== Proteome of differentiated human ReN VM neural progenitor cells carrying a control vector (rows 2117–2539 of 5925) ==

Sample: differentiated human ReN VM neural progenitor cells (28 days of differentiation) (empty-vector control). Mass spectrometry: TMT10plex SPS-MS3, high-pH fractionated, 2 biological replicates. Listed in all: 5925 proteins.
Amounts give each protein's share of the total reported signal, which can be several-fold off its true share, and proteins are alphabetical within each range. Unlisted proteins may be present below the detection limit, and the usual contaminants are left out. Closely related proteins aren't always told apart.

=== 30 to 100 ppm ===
symbol	protein
ABCC4	ATP-binding cassette sub-family C member 4
ACAD8	Isobutyryl-CoA dehydrogenase, mitochondrial
ACIN1	Apoptotic chromatin condensation inducer in the nucleus
ACOX3	Peroxisomal acyl-coenzyme A oxidase 3
ACP1	Low molecular weight phosphotyrosine protein phosphatase
ACTR10	Actin-related protein 10
ACY1	Aminoacylase-1
ADCYAP1R1	Pituitary adenylate cyclase-activating polypeptide type I receptor
ADGRE5	Adhesion G protein-coupled receptor E5
ADO	2-aminoethanethiol dioxygenase
AFG2A	ATPase family gene 2 protein homolog A
AGPAT3	1-acyl-sn-glycerol-3-phosphate acyltransferase gamma
AGRN	Agrin
ALDH16A1	Aldehyde dehydrogenase family 16 member A1
ALDH1B1	Aldehyde dehydrogenase X, mitochondrial
ALDH1L1	Cytosolic 10-formyltetrahydrofolate dehydrogenase
ALS2	Alsin
AMPH	Amphiphysin
ANGEL2	Protein angel homolog 2
AP2A2	AP-2 complex subunit alpha-2
AP3M1	AP-3 complex subunit mu-1
APPL2	DCC-interacting protein 13-beta
ARFGAP1	ADP-ribosylation factor GTPase-activating protein 1
ARFGAP2	ADP-ribosylation factor GTPase-activating protein 2
ARFIP1	Arfaptin-1
ARGLU1	Arginine and glutamate-rich protein 1
ARHGAP35	Rho GTPase-activating protein 35
ARL2	ADP-ribosylation factor-like protein 2
ARL2BP	ADP-ribosylation factor-like protein 2-binding protein
ARL6IP4	ADP-ribosylation factor-like protein 6-interacting protein 4
ARPC1B	Actin-related protein 2/3 complex subunit 1B
ARPP19	cAMP-regulated phosphoprotein 19
ATG7	Ubiquitin-like modifier-activating enzyme ATG7
ATP6AP1	V-type proton ATPase subunit S1
ATP9A	Probable phospholipid-transporting ATPase IIA
ATXN2	Ataxin-2
B3GLCT	Beta-1,3-glucosyltransferase
BBOX1	Gamma-butyrobetaine dioxygenase
BCAS2	Pre-mRNA-splicing factor SPF27
BCKDHB	2-oxoisovalerate dehydrogenase subunit beta, mitochondrial
BLVRA	Biliverdin reductase A
BNIP1	Vesicle transport protein SEC20
BPNT2	Golgi-resident adenosine 3',5'-bisphosphate 3'-phosphatase
BRI3BP	BRI3-binding protein
BTAF1	TATA-binding protein-associated factor 172
C18orf32	UPF0729 protein C18orf32
CADM1	Cell adhesion molecule 1
CADM2	Cell adhesion molecule 2
CADM4	Cell adhesion molecule 4
CAMK2G	Calcium/calmodulin-dependent protein kinase type II subunit gamma
CAPN5	Calpain-5
CAPNS1	Calpain small subunit 1
CBX1	Chromobox protein homolog 1
CCAR1	Cell division cycle and apoptosis regulator protein 1
CCDC22	Coiled-coil domain-containing protein 22
CCDC43	Coiled-coil domain-containing protein 43
CCDC51	Mitochondrial potassium channel
CCDC93	Coiled-coil domain-containing protein 93
CD9	CD9 antigen
CDC42BPB	Serine/threonine-protein kinase MRCK beta
CDIPT	CDP-diacylglycerol--inositol 3-phosphatidyltransferase
CDK1	Cyclin-dependent kinase 1
CDK5	Cyclin-dependent kinase 5
CELF2	CUGBP Elav-like family member 2
CERT1	Ceramide transfer protein
CHLSN	Protein cholesin
CHMP2A	Charged multivesicular body protein 2a
CIAO1	Probable cytosolic iron-sulfur protein assembly protein CIAO1
CLIP1	CAP-Gly domain-containing linker protein 1
CLPB	Mitochondrial disaggregase
CLTB	Clathrin light chain B
CNN2	Calponin-2
CNOT2	CCR4-NOT transcription complex subunit 2
COMMD1	COMM domain-containing protein 1
COMMD3	COMM domain-containing protein 3
COPS8	COP9 signalosome complex subunit 8
COQ5	2-methoxy-6-polyprenyl-1,4-benzoquinol methylase, mitochondrial
COQ6	Ubiquinone biosynthesis monooxygenase COQ6, mitochondrial
COQ9	Ubiquinone biosynthesis protein COQ9, mitochondrial
COX15	Heme A synthase COX15
CPSF7	Cleavage and polyadenylation specificity factor subunit 7
CRBN	Protein cereblon
CRYM	Ketimine reductase mu-crystallin
CTNND2	Catenin delta-2
CTPS2	CTP synthase 2
CTR9	RNA polymerase-associated protein CTR9 homolog
CUL4A	Cullin-4A
CXCR4	C-X-C chemokine receptor type 4
DBT	Lipoamide acyltransferase component of branched-chain alpha-keto acid dehydrogenase complex, mitochondrial
DCTPP1	dCTP pyrophosphatase 1
DCUN1D1	DCN1-like protein 1
DERA	Deoxyribose-phosphate aldolase
DERL2	Derlin-2
DGAT1	Diacylglycerol O-acyltransferase 1
DHRS7B	Dehydrogenase/reductase SDR family member 7B
DHX30	ATP-dependent RNA helicase DHX30
DHX36	ATP-dependent DNA/RNA helicase DHX36
DIDO1	Death-inducer obliterator 1
DKC1	H/ACA ribonucleoprotein complex subunit DKC1
DLGAP4	Disks large-associated protein 4
DNAJC19	Mitochondrial import inner membrane translocase subunit TIM14
DOCK1	Dedicator of cytokinesis protein 1
DOCK7	Dedicator of cytokinesis protein 7
DR1	Protein Dr1
DRG1	Developmentally-regulated GTP-binding protein 1
DTD1	D-aminoacyl-tRNA deacylase 1
DYNC2H1	Cytoplasmic dynein 2 heavy chain 1
EIF2B5	Translation initiation factor eIF2B subunit epsilon
EIF3G	Eukaryotic translation initiation factor 3 subunit G
EIF4A3	Eukaryotic initiation factor 4A-III
EIF4G3	Eukaryotic translation initiation factor 4 gamma 3
ELP3	Elongator complex protein 3
EMC2	ER membrane protein complex subunit 2
EMC6	ER membrane protein complex subunit 6
EML4	Echinoderm microtubule-associated protein-like 4
EPHA2	Ephrin type-A receptor 2
EPS15	Epidermal growth factor receptor substrate 15
ETFDH	Electron transfer flavoprotein-ubiquinone oxidoreductase, mitochondrial
EXOC3	Exocyst complex component 3
EXOC6B	Exocyst complex component 6B
EXOSC1	Exosome complex component CSL4
EXOSC10	Exosome complex component 10
FAM120A	Constitutive coactivator of PPAR-gamma-like protein 1
FLNC	Filamin-C
FMNL2	Formin-like protein 2
FN3K	Fructosamine-3-kinase
FNBP1	Formin-binding protein 1
FOXK1	Forkhead box protein K1
FTH1	Ferritin heavy chain
FTL	Ferritin light chain
G3BP1	Ras GTPase-activating protein-binding protein 1
GADD45GIP1	Large ribosomal subunit protein mL64
GAPVD1	GTPase-activating protein and VPS9 domain-containing protein 1
GDAP2	Ganglioside-induced differentiation-associated protein 2
GDE1	Glycerophosphodiester phosphodiesterase 1
GFUS	GDP-L-fucose synthase
GLTP	Glycolipid transfer protein
GMFB	Glia maturation factor beta
GNG7	Guanine nucleotide-binding protein G(I)/G(S)/G(O) subunit gamma-7
GNPAT	Dihydroxyacetone phosphate acyltransferase
GOLGA3	Golgin subfamily A member 3
GOLGA4	Golgin subfamily A member 4
GPAT4	Glycerol-3-phosphate acyltransferase 4
GPC6	Glypican-6
GPR107	Protein GPR107
GRPEL2	GrpE protein homolog 2, mitochondrial
GRSF1	G-rich sequence factor 1
GSK3B	Glycogen synthase kinase-3 beta
GSPT2	Eukaryotic peptide chain release factor GTP-binding subunit ERF3B
GSTZ1	Maleylacetoacetate isomerase
GTF3C3	General transcription factor 3C polypeptide 3
GTF3C4	General transcription factor 3C polypeptide 4
H6PD	GDH/6PGL endoplasmic bifunctional protein
HCCS	Holocytochrome c-type synthase
HEBP2	Heme-binding protein 2
HK2	Hexokinase-2
HM13	Signal peptide peptidase
HMGCL	Hydroxymethylglutaryl-CoA lyase, mitochondrial
HMGN4	High mobility group nucleosome-binding domain-containing protein 4
HMOX1	Heme oxygenase 1
HNRNPH2	Heterogeneous nuclear ribonucleoprotein H2
HOMER3	Homer protein homolog 3
HPF1	Histone PARylation factor 1
HPRT1	Hypoxanthine-guanine phosphoribosyltransferase
HSD17B11	Estradiol 17-beta-dehydrogenase 11
HTRA2	Serine protease HTRA2, mitochondrial
IBA57	Iron-sulfur cluster assembly factor IBA57, mitochondrial
IFIT1	Antiviral innate immune response effector IFIT1
IFT56	Intraflagellar transport protein 56
INPPL1	Phosphatidylinositol 3,4,5-trisphosphate 5-phosphatase 2
INS	Insulin
INTS4	Integrator complex subunit 4
IRF2BPL	Probable E3 ubiquitin-protein ligase IRF2BPL
ITGA6	Integrin alpha-6
ITGB4	Integrin beta-4
ITGB8	Integrin beta-8
ITPA	Inosine triphosphate pyrophosphatase
JAM2	Junctional adhesion molecule B
JTB	Protein JTB
KIAA0319L	Dyslexia-associated protein KIAA0319-like protein
KIF1A	Kinesin-like protein KIF1A
KIFBP	KIF-binding protein
L2HGDH	L-2-hydroxyglutarate dehydrogenase, mitochondrial
L3HYPDH	Trans-3-hydroxy-L-proline dehydratase
LACTB2	Endoribonuclease LACTB2
LAMTOR2	Ragulator complex protein LAMTOR2
LARP7	La-related protein 7
LDAH	Lipid droplet-associated hydrolase
LIN7A	Protein lin-7 homolog A
LMNB2	Lamin-B2
LRRC4B	Leucine-rich repeat-containing protein 4B
LRRC57	Leucine-rich repeat-containing protein 57
LSM4	U6 snRNA-associated Sm-like protein LSm4
LUC7L	Putative RNA-binding protein Luc7-like 1
LUC7L3	Luc7-like protein 3
LYPLA1	Acyl-protein thioesterase 1
LYRM7	Complex III assembly factor LYRM7
MAN2B1	Lysosomal alpha-mannosidase
MAOA	Amine oxidase [flavin-containing] A
MAP2K1	Dual specificity mitogen-activated protein kinase kinase 1
MAPK12	Mitogen-activated protein kinase 12
MAPK7	Mitogen-activated protein kinase 7
MAPRE2	Microtubule-associated protein RP/EB family member 2
MBLAC2	Acyl-coenzyme A thioesterase MBLAC2
MBOAT7	Membrane-bound acylglycerophosphatidylinositol O-acyltransferase MBOAT7
MCRIP1	Mapk-regulated corepressor-interacting protein 1
MCTS1	Malignant T-cell-amplified sequence 1
METTL13	eEF1A lysine and N-terminal methyltransferase
METTL14	N(6)-adenosine-methyltransferase non-catalytic subunit METTL14
METTL26	Methyltransferase-like 26
METTL3	N(6)-adenosine-methyltransferase catalytic subunit METTL3
METTL9	Protein-L-histidine N-pros-methyltransferase
Mgu	Uroporphyrinogen-III synthase
MIA2	Melanoma inhibitory activity protein 2
MIEN1	Migration and invasion enhancer 1
MINPP1	Multiple inositol polyphosphate phosphatase 1
MIPEP	Mitochondrial intermediate peptidase
MLC1	Membrane protein MLC1
MPDZ	Multiple PDZ domain protein
MRPL19	Large ribosomal subunit protein bL19m
MRPL22	Large ribosomal subunit protein uL22m
MRPL34	Large ribosomal subunit protein bL34m
MRPL53	Large ribosomal subunit protein mL53
MRPS14	Small ribosomal subunit protein uS14m
MRPS15	Small ribosomal subunit protein uS15m
MSH6	DNA mismatch repair protein Msh6
MSRA	Mitochondrial peptide methionine sulfoxide reductase
MTIF2	Translation initiation factor IF-2, mitochondrial
MVK	Mevalonate kinase
MYO1B	Unconventional myosin-Ib
MYO5A	Unconventional myosin-Va
MYO5C	Unconventional myosin-Vc
MYO9B	Unconventional myosin-IXb
NARS2	Asparaginyl-tRNA synthetase
NAT10	RNA cytidine acetyltransferase
NCAN	Neurocan core protein
NCK1	SH2/SH3 adapter protein NCK1
NDRG4	Protein NDRG4
NDUFA12	NADH dehydrogenase [ubiquinone] 1 alpha subcomplex subunit 12
NECAP2	Adaptin ear-binding coat-associated protein 2
NELFCD	Negative elongation factor C/D
NENF	Neudesin
NHP2	H/ACA ribonucleoprotein complex subunit 2
NME4	Nucleoside diphosphate kinase, mitochondrial
NMT1	Glycylpeptide N-tetradecanoyltransferase 1
NOC2L	Nucleolar complex protein 2 homolog
NOP2	28S rRNA (cytosine(4447)-C(5))-methyltransferase
NPC1	NPC intracellular cholesterol transporter 1
NRCAM	Neuronal cell adhesion molecule
NUDCD2	NudC domain-containing protein 2
NUDT11	Diphosphoinositol polyphosphate phosphohydrolase 3-beta
NUP54	Nucleoporin p54
NUP62	Nuclear pore glycoprotein p62
NUP85	Nuclear pore complex protein Nup85
NXN	Nucleoredoxin
ODR4	Protein odr-4 homolog
OSBPL1A	Oxysterol-binding protein-related protein 1
PAIP1	Polyadenylate-binding protein-interacting protein 1
PALM	Paralemmin-1
PDE6D	Retinal rod rhodopsin-sensitive cGMP 3',5'-cyclic phosphodiesterase subunit delta
PDS5A	Sister chromatid cohesion protein PDS5 homolog A
PEG10	Retrotransposon-derived protein PEG10
PELP1	Proline-, glutamic acid- and leucine-rich protein 1
PEX11B	Peroxisomal membrane protein 11B
PFDN2	Prefoldin subunit 2
PGM2L1	Glucose 1,6-bisphosphate synthase
PGP	Glycerol-3-phosphate phosphatase
PIR	Pirin
PLOD1	Procollagen-lysine,2-oxoglutarate 5-dioxygenase 1
PLOD3	Multifunctional procollagen lysine hydroxylase and glycosyltransferase LH3
PPME1	Protein phosphatase methylesterase 1
PPP1CC	Serine/threonine-protein phosphatase PP1-gamma catalytic subunit
PPP4C	Serine/threonine-protein phosphatase 4 catalytic subunit
PREB	Guanine nucleotide-exchange factor SEC12
PRKAG1	5'-AMP-activated protein kinase subunit gamma-1
PRKCA	Protein kinase C alpha type
PRKD1	Serine/threonine-protein kinase D1
PRKRA	Interferon-inducible double-stranded RNA-dependent protein kinase activator A
PRODH	Proline dehydrogenase 1, mitochondrial
PRPF3	U4/U6 small nuclear ribonucleoprotein Prp3
PRPF31	U4/U6 small nuclear ribonucleoprotein Prp31
PSMD9	26S proteasome non-ATPase regulatory subunit 9
PSMG1	Proteasome assembly chaperone 1
PURA	Transcriptional activator protein Pur-alpha
PUS7	Pseudouridylate synthase 7 homolog
RAB24	Ras-related protein Rab-24
RAB28	Ras-related protein Rab-28
RAB31	Ras-related protein Rab-31
RAB4A	Ras-related protein Rab-4A
RAB5B	Ras-related protein Rab-5B
RAP2A	Ras-related protein Rap-2a
RASSF2	Ras association domain-containing protein 2
RBM10	RNA-binding protein 10
RBM17	Splicing factor 45
RETREG3	Reticulophagy regulator 3
RETSAT	All-trans-retinol 13,14-reductase
RFTN1	Raftlin
RHOB	Rho-related GTP-binding protein RhoB
RHOG	Rho-related GTP-binding protein RhoG
RHOT1	Mitochondrial Rho GTPase 1
RIC8A	Chaperone Ric-8A
RNF121	E3 ubiquitin ligase RNF121
RNF213	E3 ubiquitin-protein ligase RNF213
RPA2	Replication protein A 32 kDa subunit
RPAP3	RNA polymerase II-associated protein 3
RPRD1A	Regulation of nuclear pre-mRNA domain-containing protein 1A
RPTOR	Regulatory-associated protein of mTOR
RPUSD2	Pseudouridylate synthase RPUSD2
RRP12	RRP12-like protein
RTF2	Replication termination factor 2
SAFB	Scaffold attachment factor B1
SAFB2	Scaffold attachment factor B2
SAP18	Histone deacetylase complex subunit SAP18
SCAMP1	Secretory carrier-associated membrane protein 1
SCARB1	Scavenger receptor class B member 1
SCO1	Protein SCO1 homolog, mitochondrial
SEC16A	Protein transport protein Sec16A
SEC24D	Protein transport protein Sec24D
SEC62	Translocation protein SEC62
SF1	Splicing factor 1
SH3GLB1	Endophilin-B1
SIAE	Sialate O-acetylesterase
SIRT3	NAD-dependent protein deacetylase sirtuin-3, mitochondrial
SKIC2	Superkiller complex protein 2
SLC12A4	Solute carrier family 12 member 4
SLC27A1	Long-chain fatty acid transport protein 1
SLC2A1	Solute carrier family 2, facilitated glucose transporter member 1
SLC35A4	SLC35A4 upstream open reading frame protein
SLC9A6	Sodium/hydrogen exchanger 6
SLK	STE20-like serine/threonine-protein kinase
SMARCA5	SWI/SNF-related matrix-associated actin-dependent regulator of chromatin subfamily A member 5
SMARCB1	SWI/SNF-related matrix-associated actin-dependent regulator of chromatin subfamily B member 1
SMU1	WD40 repeat-containing protein SMU1
SNU13	NHP2-like protein 1
SNX12	Sorting nexin-12
SNX8	Sorting nexin-8
SOD2	Superoxide dismutase [Mn], mitochondrial
SPART	Spartin
SRC	Proto-oncogene tyrosine-protein kinase Src
SRGAP2	SLIT-ROBO Rho GTPase-activating protein 2
SRP19	Signal recognition particle 19 kDa protein
SRPK2	SRSF protein kinase 2
SRR	Serine racemase
SRSF7	Serine/arginine-rich splicing factor 7
STAMBP	STAM-binding protein
STK25	Serine/threonine-protein kinase 25
STMN2	Stathmin-2
STOM	Stomatin
STX12	Syntaxin-12
STX1B	Syntaxin-1B
SYAP1	Synapse-associated protein 1
SYNE2	Nesprin-2
SYPL1	Synaptophysin-like protein 1
SYT1	Synaptotagmin-1
TAGLN	Transgelin
TATDN1	Deoxyribonuclease TATDN1
TBC1D17	TBC1 domain family member 17
TBL1XR1	F-box-like/WD repeat-containing protein TBL1XR1
TBL2	Transducin beta-like protein 2
TCEAL3	Transcription elongation factor A protein-like 3
TCOF1	Treacle protein
TERF2IP	Telomeric repeat-binding factor 2-interacting protein 1
THNSL1	Threonine synthase-like 1
TJP2	Tight junction protein 2
TLCD3A	TLC domain-containing protein 3A
TM9SF1	Transmembrane 9 superfamily member 1
TMCO1	Calcium load-activated calcium channel
TMED3	Transmembrane emp24 domain-containing protein 3
TMEM184C	Transmembrane protein 184C
TMEM30A	Cell cycle control protein 50A
TMOD3	Tropomodulin-3
TNC	Tenascin
TNKS1BP1	182 kDa tankyrase-1-binding protein
TOMM22	Mitochondrial import receptor subunit TOM22 homolog
TOMM34	Mitochondrial import receptor subunit TOM34
TPMT	Thiopurine S-methyltransferase
TPRKB	EKC/KEOPS complex subunit TPRKB
TRIM9	E3 ubiquitin-protein ligase TRIM9
TRIP11	Thyroid receptor-interacting protein 11
TRIP13	Pachytene checkpoint protein 2 homolog
TRIR	Telomerase RNA component interacting RNase
TSG101	Tumor susceptibility gene 101 protein
TSPAN3	Tetraspanin-3
TSPAN6	Tetraspanin-6
TUBAL3	Tubulin alpha chain-like 3
U2AF1	Splicing factor U2AF 35 kDa subunit
U2SURP	U2 snRNP-associated SURP motif-containing protein
UBAP2L	Ubiquitin-associated protein 2-like
UBE2D1	Ubiquitin-conjugating enzyme E2 D1
UBE2E3	Ubiquitin-conjugating enzyme E2 E3
UBE2J1	Ubiquitin-conjugating enzyme E2 J1
UBE2Z	Ubiquitin-conjugating enzyme E2 Z
UBQLN2	Ubiquilin-2
UCHL5	Ubiquitin carboxyl-terminal hydrolase isozyme L5
UFM1	Ubiquitin-fold modifier 1
UQCC2	Ubiquinol-cytochrome c reductase complex assembly factor 2
USP10	Ubiquitin carboxyl-terminal hydrolase 10
USP15	Ubiquitin carboxyl-terminal hydrolase 15
USP24	Ubiquitin carboxyl-terminal hydrolase 24
UTRN	Utrophin
VAMP7	Vesicle-associated membrane protein 7
VAV2	Guanine nucleotide exchange factor VAV2
VIPAS39	Spermatogenesis-defective protein 39 homolog
VKORC1L1	Vitamin K epoxide reductase complex subunit 1-like protein 1
VPS11	Vacuolar protein sorting-associated protein 11 homolog
VPS16	Vacuolar protein sorting-associated protein 16 homolog
VPS25	Vacuolar protein-sorting-associated protein 25
VPS26B	Vacuolar protein sorting-associated protein 26B
VPS35L	VPS35 endosomal protein-sorting factor-like
VPS53	Vacuolar protein sorting-associated protein 53 homolog
WASF2	Actin-binding protein WASF2
WASHC4	WASH complex subunit 4
WBP2	WW domain-binding protein 2
WDFY1	WD repeat and FYVE domain-containing protein 1
WDR26	WD repeat-containing protein 26
WDR44	WD repeat-containing protein 44
WFS1	Wolframin
XPR1	Solute carrier family 53 member 1
YBX3	Y-box-binding protein 3
ZC3H15	Zinc finger CCCH domain-containing protein 15
ZFPL1	Zinc finger protein-like 1
ZNF638	Zinc finger protein 638
ZW10	Centromere/kinetochore protein zw10 homolog